## Klhl36 – Kelch-like protein 36 in Mus musculus

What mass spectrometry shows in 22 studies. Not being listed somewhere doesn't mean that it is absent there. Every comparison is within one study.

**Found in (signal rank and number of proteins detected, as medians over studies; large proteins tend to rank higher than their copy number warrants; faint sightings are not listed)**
retina  rank 2600 of 5400 (6 studies, 2200 to 4300)
nucleus pulposus  rank 2600 of 4300 (1 study)
nucleus accumbens  rank 3100 of 5400 (1 study)
testis  rank 4000 of 7800 (4 studies, 2900 to 4700)
microglia  rank 4200 of 7000 (1 study)
spleen  rank 4800 of 8300 (1 study)
striatum  rank 5200 of 8800 (1 study)
glomeruli  rank 6600 of 9700 (1 study)

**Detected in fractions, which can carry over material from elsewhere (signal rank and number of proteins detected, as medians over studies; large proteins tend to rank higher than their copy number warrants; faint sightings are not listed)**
retina outer nuclear layer, outer nuclear layer  rank 940 of 3200 (1 study)

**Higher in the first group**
testis of six-week-old male C57 mice | NHWD870 (4 mg/kg, 3 weeks) vs untreated | 1.4× (n=3)

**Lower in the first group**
primary B cells from mouse lymph nodes | activated vs naive | 3.3× (n=3)
CD19+ B cells sorted from lymph nodes of adult C57BL/6 mice | LPS and IL-4 (24 h) vs naive | 4.4× (n=3)
B cells purified from lymph nodes of adult C57BL/6 mice | anti-CD40 (40 h) vs naive | 2.4× (n=3)
B cells purified from lymph nodes of adult C57BL/6 mice | anti-CD40 + IL-4 (40 h) vs naive | 4.3× (n=3)
B cells purified from lymph nodes of adult C57BL/6 mice | anti-IgM + anti-CD40 + IL-4 (40 h) vs naive | 5.1× (n=3)
B cells purified from lymph nodes of adult C57BL/6 mice | anti-IgM + IL-4 (40 h) vs naive | 5.1× (n=3)
membrane fraction of bone marrow cells from INR leukemic mice cultured ex vivo | methyl beta-cyclodextrin (24 h) vs vehicle | 1.5× (n=3)
cytoplasmic fraction of bone marrow cells from INR leukemic mice co-cultured with bone marrow endothelial cells | Compound 27 Elovl1 inhibitor (5 days) vs vehicle | 1.7× (n=3)
membrane fraction of bone marrow cells from INR leukemic mice co-cultured with bone marrow endothelial cells | Compound 27 Elovl1 inhibitor (7 days) vs vehicle | 2.4× (n=3)
oocyte-like cells (mini-oocytes) induced in culture from mouse embryonic stem cells vs fully grown oocytes collected from ovaries of mice | 8F mini-oocytes (day 21) vs in vivo fully grown oocytes | 1.9× (n=3)

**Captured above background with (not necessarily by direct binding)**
biotin-phenol proximity-labeled streptavidin pull-downs from AAV-infected primary mouse cortical neurons | APEX2-CDK3 proximity labeling vs control AAV | 3.6× (n=3)

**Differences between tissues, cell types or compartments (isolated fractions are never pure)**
Mus musculus | outer nuclear layer vs photoreceptor segments, in control mice | 2.1× higher (n=6)